== PIP 38:4 ==

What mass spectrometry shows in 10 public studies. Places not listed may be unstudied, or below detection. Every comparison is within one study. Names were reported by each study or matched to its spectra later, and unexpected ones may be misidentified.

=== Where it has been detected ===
* liver (Mus musculus)	2 studies
* blood plasma (Mus musculus)	2 studies
* blood plasma (Homo sapiens)	1 study
* A549-ACE2 cells (Homo sapiens)	1 study
* HT-1080 cells (Homo sapiens)	1 study
* brain (Mus musculus)	1 study
* colon (Mus musculus)	1 study
* heart (Mus musculus)	1 study
* kidney (Mus musculus)	1 study
* lung (Mus musculus)	1 study
* pancreas (Mus musculus)	1 study
* skeletal muscle (Mus musculus)	1 study
* small intestine (Mus musculus)	1 study
* spleen (Mus musculus)	1 study
* stomach (Mus musculus)	1 study
* testis (Mus musculus)	1 study
* white adipose tissue (Mus musculus)	1 study
* embryonic fibroblasts (Mus musculus)	1 study
* heart ventricle (Mus musculus)	1 study
* cerebral cortex (Mus musculus)	1 study
* cultured cells (Trypanosoma brucei brucei)	1 study

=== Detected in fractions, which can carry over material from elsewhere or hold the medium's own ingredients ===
* kidney cortex, mitochondria (Rattus norvegicus)	1 study

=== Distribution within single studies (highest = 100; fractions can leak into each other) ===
* Mus musculus: brain 100, lung 56, kidney 43, liver 36, down to white adipose tissue 5

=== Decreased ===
* blood plasma of 26-week-old female mice | alkylglycerol diet vs standard chow, in non-transgenic mice | 1.8× (n=11)
* blood plasma of adult male FVB/NJ mice | streptozotocin-induced diabetes (16 weeks) vs non-diabetic vehicle | 1.6× (n=6)
* embryonic brain cortex of C57BL/6N mice | Mboat7 knockout vs heterozygous, at E11.5 | 2× (n=3)
* embryonic brain cortex of C57BL/6N mice | Mboat7 knockout vs heterozygous, at E12.5 | 2.8× (n=3)
* embryonic brain cortex of C57BL/6N mice | neural-specific (Sox1-Cre) Mboat7 knockout vs Sox1-Cre heterozygous, at E12.5 | 1.7× (n=4)
* embryonic brain cortex of C57BL/6N mice | Mboat7 knockout vs heterozygous, at E13.5 | 2× (n=6)
* embryonic brain cortex of C57BL/6N mice | neural-specific (Sox1-Cre) Mboat7 knockout vs Sox1-Cre heterozygous, at E13.5 | 1.6× (n=3)
* immortalized mouse embryonic fibroblasts | LPIAT1 knockout vs wild type | 6.1× (n=8)

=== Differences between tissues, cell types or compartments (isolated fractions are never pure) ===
* Mus musculus | liver vs brain | 2.4× lower (n=3)
* Mus musculus | white adipose tissue vs liver | 7.4× lower (n=3)